== hprA (Glycerate dehydrogenase) in Pseudomonas putida ==

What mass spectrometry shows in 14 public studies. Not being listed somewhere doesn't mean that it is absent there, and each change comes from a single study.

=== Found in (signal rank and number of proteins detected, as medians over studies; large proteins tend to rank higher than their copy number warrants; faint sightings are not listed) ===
- cultured cells	no. 1000 of 2000 (13 studies, middle half 910 to 1100)

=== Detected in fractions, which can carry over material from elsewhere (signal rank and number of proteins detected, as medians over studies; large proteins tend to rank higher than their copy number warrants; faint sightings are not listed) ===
- cultured cells, membranes	no. 630 of 2400 (1 study)

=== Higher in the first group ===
- 50 uM PQQ vs DMSO, start-phase culture [Pseudomonas putida KT2440 cells]: 1.6x (n=4)

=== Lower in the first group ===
- p-coumarate added to D-alanine and L-malate vs D-alanine and L-malate alone [engineered Pseudomonas putida KT2440 strain grown in M9 minimal medium]: 2x (n=3)
- 48 h vs 8 h in deepwell plates [Pseudomonas putida KT2440 engineered strain 2595]: 3.3x (n=3)